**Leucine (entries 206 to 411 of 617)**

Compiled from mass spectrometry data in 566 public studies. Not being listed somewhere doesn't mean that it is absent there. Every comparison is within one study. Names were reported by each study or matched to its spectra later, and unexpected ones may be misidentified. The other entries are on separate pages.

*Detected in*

• platelets (Homo sapiens) [1 study]
• NCI/ADR-RES cells (Homo sapiens) [1 study]
• 8988T cells (Homo sapiens) [1 study]
• melanoma xenograft tumor (Homo sapiens with Mus musculus) [1 study]
• induced pluripotent stem cells (Homo sapiens) [1 study]
• pluripotent stem cells (Homo sapiens) [1 study]
• lung progenitor cells (Homo sapiens) [1 study]
• HaCaT cells (Homo sapiens) [1 study]
• induced neurons (Homo sapiens) [1 study]
• HK-2 cells (Homo sapiens) [1 study]
• 786-O cells (Homo sapiens) [1 study]
• 786-M1A cells (Homo sapiens) [1 study]
• 786-M2A cells (Homo sapiens) [1 study]
• HOG cells (Homo sapiens) [1 study]
• brain organoids (Homo sapiens) [1 study]
• monocyte-derived macrophages (Homo sapiens) [1 study]
• monocyte-derived macrophages (Homo sapiens with Leishmania donovani) [1 study]
• midbrain organoids (Homo sapiens) [1 study]
• thyroid (Homo sapiens) [1 study]
• hPSC-derived Schwann cells (Homo sapiens) [1 study]
• fallopian tube epithelial cells (Homo sapiens) [1 study]
• ovarian cancer cells (Homo sapiens) [1 study]
• BIN-67 cells (Homo sapiens) [1 study]
• A549 cells (Homo sapiens with Rickettsia parkeri) [1 study]
• amniotic fluid (Homo sapiens) [1 study]
• inferior temporal gyrus (Homo sapiens) [1 study]
• ICC21 cells (Homo sapiens) [1 study]
• colorectal cancer cells (Homo sapiens) [1 study]
• esophagus (Homo sapiens) [1 study]
• rectal tumor (Homo sapiens) [1 study]
• KURAMOCHI cells (Homo sapiens) [1 study]
• primary tumor (Homo sapiens) [1 study]
• metastatic tumor (Homo sapiens) [1 study]
• tear fluid (Homo sapiens) [1 study]
• JHOC-5 cells (Homo sapiens) [1 study]
• skin-derived cells (Homo sapiens) [1 study]
• CAL-120 cells (Homo sapiens) [1 study]
• HCC1806 cells (Homo sapiens) [1 study]
• Hs 578T cells (Homo sapiens) [1 study]
• SUM159PT cells (Homo sapiens) [1 study]
• pulmonary artery smooth muscle cells (Homo sapiens) [1 study]
• lymphoblastoid cells (Homo sapiens) [1 study]
• lung tumor (Homo sapiens) [1 study]
• T cells (Homo sapiens) [1 study]
• iPSC-derived microglia (Homo sapiens) [1 study]
• red blood cells (Homo sapiens with Plasmodium falciparum) [1 study]
• CAR-T cells (Homo sapiens) [1 study]
• red blood cells (Homo sapiens with Babesia divergens) [1 study]
• MCF10A cells (Homo sapiens) [1 study]
• IMR-90 cells (Homo sapiens) [1 study]
• H1299 cells (Homo sapiens) [1 study]
• clear cell renal cell carcinoma (Homo sapiens) [1 study]
• kidney (Homo sapiens) [1 study]
• right atrium (Homo sapiens) [1 study]
• cerebral cortex (Homo sapiens) [1 study]
• lymphoblastoid cell lines (Homo sapiens) [1 study]
• neural progenitor cells (Homo sapiens) [1 study]
• iPSC-derived neural progenitor cells (Homo sapiens) [1 study]
• iPSC-derived forebrain neurons (Homo sapiens) [1 study]
• NALM-6 cells (Homo sapiens) [1 study]
• REH cells (Homo sapiens) [1 study]
• SEM cells from CNS (Homo sapiens) [1 study]
• shoot (Hordeum vulgare) [1 study]
• edible part (Lactuca sativa) [1 study]
• seed (Lens culinaris) [1 study]
• pupa (Megachile rotundata) [1 study]
• brain (Mesocricetus auratus) [1 study]
• juvenile (Metacarcinus magister) [1 study]
• blood plasma (Mirounga angustirostris) [1 study]
• cultured cells (Mortierella alpina) [1 study]
• gut (Mus musculus) [1 study]
• pre-B cells (Mus musculus) [1 study]
• hindbrain (Mus musculus) [1 study]
• YA95 lymphoma cells (Mus musculus) [1 study]
• AGY571 cells (Mus musculus) [1 study]
• feces (Mus musculus with Bacteroides acidifaciens) [1 study]
• feces (Mus musculus with Clostridia) [1 study]
• feces (Mus musculus with Escherichia coli) [1 study]
• NIH-3T3 cells (Mus musculus) [1 study]
• hypothalamus (Mus musculus) [1 study]
• nucleus accumbens (Mus musculus) [1 study]
• cecal contents (Mus musculus with Clostridioides difficile) [1 study]
• blood serum (Mus musculus with Pseudomonas aeruginosa) [1 study]
• tumor interstitial fluid (Mus musculus) [1 study]
• C2C12 myoblasts (Mus musculus) [1 study]
• cecal contents (Mus musculus with Clostridium sporogenes) [1 study]
• feces (Mus musculus with Clostridium sporogenes) [1 study]
• intestinal organoids (Mus musculus) [1 study]
• urine (Mus musculus with Clostridium sporogenes) [1 study]
• cecal contents (Mus musculus with Bacteroides thetaiotaomicron with Clostridium sporogenes with Escherichia coli) [1 study]
• cecal contents (Mus musculus with Bacteroides thetaiotaomicron with Clostridium sporogenes with Escherichia coli with Clostridioides difficile) [1 study]
• blood plasma (Mus musculus with Plasmodium chabaudi) [1 study]
• podocytes (Mus musculus) [1 study]
• macrophages (Mus musculus) [1 study]
• macrophages (Mus musculus with Homo sapiens) [1 study]
• peritoneal macrophages (Mus musculus with Homo sapiens) [1 study]
• colon (Mus musculus) [1 study]
• skeletal muscle (tibialis anterior) (Mus musculus) [1 study]
• skeletal muscle (upper arm) (Mus musculus) [1 study]
• 4T1 cells (Mus musculus) [1 study]
• cecum (Mus musculus with Escherichia coli) [1 study]
• tumor-infiltrating neutrophils (Mus musculus) [1 study]
• cecum (Mus musculus with microbial community) [1 study]
• intestinal epithelial cells (Mus musculus) [1 study]
• Fh1fl/fl cells (Mus musculus) [1 study]
• Fh1-/- cells (Mus musculus) [1 study]
• kidney epithelial cells (Mus musculus) [1 study]
• heart ventricle (Mus musculus) [1 study]
• subcutaneous adipose tissue (Mus musculus) [1 study]
• mesenchymal stem cells (Mus musculus) [1 study]
• alveolar macrophages (Mus musculus) [1 study]
• spleen B cells (Mus musculus) [1 study]
• hypothalamus neurons (Mus musculus) [1 study]
• microglia (Mus musculus) [1 study]
• cecal contents (Mus musculus with Eggerthella lenta) [1 study]
• large intestine contents (Mus musculus) [1 study]
• large intestine contents (Mus musculus with Eggerthella lenta) [1 study]
• small intestine contents (Mus musculus with Eggerthella lenta) [1 study]
• dorsal vagal complex (Mus musculus) [1 study]
• choroid plexus (Mus musculus) [1 study]
• peripheral blood mononuclear cells (Mus musculus) [1 study]
• spleen macrophages (Mus musculus) [1 study]
• liver macrophages (Mus musculus) [1 study]
• dorsal root ganglion (Mus musculus) [1 study]
• cultured kidney cells (Mus musculus) [1 study]
• HY19636 cells (Mus musculus) [1 study]
• MEL cells (Mus musculus) [1 study]
• erythroid progenitor cells (Mus musculus) [1 study]
• brainstem (Mus musculus) [1 study]
• embryonic liver (Mus musculus) [1 study]
• embryonic cerebrospinal fluid (Mus musculus) [1 study]
• colon mucosa (Mus musculus) [1 study]
• extraocular muscle (Mus musculus) [1 study]
• stomach contents (Mus musculus) [1 study]
• proximal small intestine contents (Mus musculus) [1 study]
• mid small intestine contents (Mus musculus) [1 study]
• distal small intestine contents (Mus musculus) [1 study]
• white adipose tissue (Mus musculus) [1 study]
• amygdala (Mus musculus) [1 study]
• feces (Mus musculus with Limosilactobacillus reuteri) [1 study]
• bronchoalveolar lavage fluid (Mus musculus) [1 study]
• Pfa1 cells (Mus musculus) [1 study]
• cerebral cortex (Mus musculus) [1 study]
• extensor digitorum longus muscle (Mus musculus) [1 study]
• lung tumor-derived cell lines (Mus musculus) [1 study]
• MPNST cell lines (Mus musculus) [1 study]
• 3T3-L1 cells (Mus musculus) [1 study]
• HY15549 cells (Mus musculus) [1 study]
• CD4+ T cells (Mus musculus) [1 study]
• red blood cells (Mus musculus) [1 study]
• astrocytes (Mus musculus) [1 study]
• portal vein plasma (Mus musculus) [1 study]
• small cell lung cancer cells (Mus musculus) [1 study]
• splenic Tfh cells (Mus musculus) [1 study]
• edible part (Musa acuminata) [1 study]
• cultured cells (Mycobacterium tuberculosis) [1 study]
• edible part (Ocimum basilicum) [1 study]
• leaf (Ocimum basilicum) [1 study]
• blood serum (Oncorhynchus mykiss) [1 study]
• skeletal muscle (Oryctolagus cuniculus) [1 study]
• caryopsis (Oryza sativa) [1 study]
• grain (Oryza sativa) [1 study]
• whole plant (Oryza sativa) [1 study]
• flag leaf (Oryza sativa) [1 study]
• rumen fluid (Ovis aries) [1 study]
• leaf (Panicum maximum) [1 study]
• fruit (Phoenix dactylifera) [1 study]
• infected red blood cells (Plasmodium falciparum) [1 study]
• leaf (Populus tremula x Populus tremuloides) [1 study]
• cultured cells (Porphyromonas gingivalis) [1 study]
• acorn (Quercus ilex) [1 study]
• leaf (Quercus ilex) [1 study]
• duodenum (Rattus norvegicus) [1 study]
• ileum (Rattus norvegicus) [1 study]
• placenta (Rattus norvegicus) [1 study]
• brain (Rattus norvegicus) [1 study]
• kidney cortex (Rattus norvegicus) [1 study]
• kidney outer medulla (Rattus norvegicus) [1 study]
• amniotic fluid (Rattus norvegicus) [1 study]
• cecum (Rattus norvegicus) [1 study]
• H9c2 cells (Rattus norvegicus) [1 study]
• esophageal epithelium (Rattus norvegicus) [1 study]
• gastrocnemius muscle (Rattus norvegicus) [1 study]
• kidney (Rattus norvegicus) [1 study]
• lung (Rattus norvegicus) [1 study]
• brown adipose tissue (Rattus norvegicus) [1 study]
• white adipose tissue (Rattus norvegicus) [1 study]
• cortex (Rattus norvegicus) [1 study]
• skeletal muscle (vastus lateralis) (Rattus norvegicus) [1 study]
• adrenal gland (Rattus norvegicus) [1 study]
• colon (Rattus norvegicus) [1 study]
• spleen (Rattus norvegicus) [1 study]
• ovary (Rattus norvegicus) [1 study]
• small intestine (Rattus norvegicus) [1 study]
• vena cava (Rattus norvegicus) [1 study]
• cerebrospinal fluid (Rattus norvegicus) [1 study]
• cerebral cortex (Rattus norvegicus) [1 study]
• mesenchymal stem cells (Rattus norvegicus) [1 study]
• cultured cells (Salmonella enterica) [1 study]
• cultured cells (Salmonella enterica subsp. enterica serovar Typhimurium) [1 study]
• leaf (Sisymbrium officinale) [1 study]
• seed (Solanum lycopersicum with Solanum pimpinellifolium) [1 study]
• edible part (Solanum lycopersicum) [1 study]
• fruit (Solanum lycopersicum) [1 study]
• edible part (Solanum tuberosum) [1 study]
• edible part (Spinacia oleracea) [1 study]